Wheel running versus sedentary: female mouse biceps femoris at ZT16

Biceps femoris was collected at ZT16, in the active dark phase, from female mice that had run voluntarily on wheels for 8 weeks and from sedentary controls. Trained muscle typically takes up and burns more fatty acids and ketone bodies.

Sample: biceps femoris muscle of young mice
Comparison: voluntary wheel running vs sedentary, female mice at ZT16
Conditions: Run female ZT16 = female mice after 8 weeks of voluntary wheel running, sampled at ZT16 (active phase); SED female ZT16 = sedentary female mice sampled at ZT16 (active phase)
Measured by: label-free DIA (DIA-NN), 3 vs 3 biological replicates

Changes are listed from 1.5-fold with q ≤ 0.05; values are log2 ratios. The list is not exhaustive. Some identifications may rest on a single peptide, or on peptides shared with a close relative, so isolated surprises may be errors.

Of 3984 proteins compared, 59 were higher and 6 lower in “Run female ZT16” than in “SED female ZT16”.

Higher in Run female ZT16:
gene	log2_fold_change	same_direction_in	q
Bdh1	+3.6	3/3	0.007
Sirt3	+1.7	3/3	0.03
Ldhb	+1.5	3/3	0.03
Nudt13	+1.5	3/3	0.009
Mb	+1.5	3/3	0.002
Tmem65	+1.4	3/3	0.008
Smad4	+1.4	3/3	0.04
Idh2	+1.3	3/3	0.005
Hsdl2	+1.3	3/3	0.03
Acss1	+1.3	3/3	0.009
Fabp3	+1.3	3/3	0.01
Ckmt2	+1.2	3/3	0.007
Myh2	+1.2	3/3	0.03
Ech1	+1.2	3/3	0.007
Hibadh	+1.2	3/3	0.01
Acaa2	+1.1	3/3	0.009
Cd36	+1.1	3/3	0.04
Hspb7	+1.1	3/3	0.04
Coq8a	+1.1	3/3	0.04
Dhrs4	+1.0	3/3	0.03
Mtfp1	+1.0	3/3	0.04
Oxct1	+1.0	3/3	0.007
Slc25a22	+0.9	3/3	0.05
Hadhb	+0.9	3/3	0.03
Hadha	+0.9	3/3	0.03
Oxa1l	+0.9	3/3	0.04
Acadm	+0.9	3/3	0.02
Aldh1l1	+0.9	3/3	0.04
Etfb	+0.9	3/3	0.01
Cpt2	+0.9	3/3	0.02
Atp1b1	+0.9	3/3	0.03
Aldh5a1	+0.9	3/3	0.04
Acads	+0.9	3/3	0.04
Acadvl	+0.8	3/3	0.04
Pdk4	+0.8	3/3	0.04
Acadl	+0.8	3/3	0.03
Etfa	+0.8	3/3	0.01
Ly6c1	+0.8	3/3	0.03
Actn2	+0.8	3/3	0.03
Slc27a1	+0.8	3/3	0.03
Vwa8	+0.8	3/3	0.04
Fabp4	+0.8	3/3	0.05
Myh1	+0.8	3/3	0.05
Atp5f1d	+0.8	3/3	0.04
Lmcd1	+0.8	3/3	0.05
Eci1	+0.8	3/3	0.04
Etfdh	+0.7	3/3	0.02
Eci2	+0.7	3/3	0.04
Kyat3	+0.7	3/3	0.04
Prdx5	+0.7	3/3	0.03
Slc4a1	+0.7	3/3	0.04
Agpat3	+0.7	3/3	0.04
Hint2	+0.7	3/3	0.03
Dnaja4	+0.7	3/3	0.04
Aldh2	+0.6	3/3	0.03
Taco1	+0.6	3/3	0.04
Bckdha	+0.6	3/3	0.04
Ndufa13	+0.6	3/3	0.04
COX2	+0.6	3/3	0.05

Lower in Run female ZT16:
gene	log2_fold_change	same_direction_in	q
Rabep1	-2.2	2/2	0.02
Nucb2	-1.3	3/3	0.03
Ube2d3	-0.8	3/3	0.04
Tpbgl	-0.8	3/3	0.05
Fbp2	-0.7	3/3	0.02
Hint1	-0.7	3/3	0.04

Many of the proteins that increase belong to fatty acid uptake and beta-oxidation: Cd36, Fabp3, Hadha and Hadhb, Acadm, Acadl, Acaa2 and Etfb. Bdh1 and Oxct1, which use ketone bodies, rise as well, together with myoglobin. Fbp2 is lower in runners.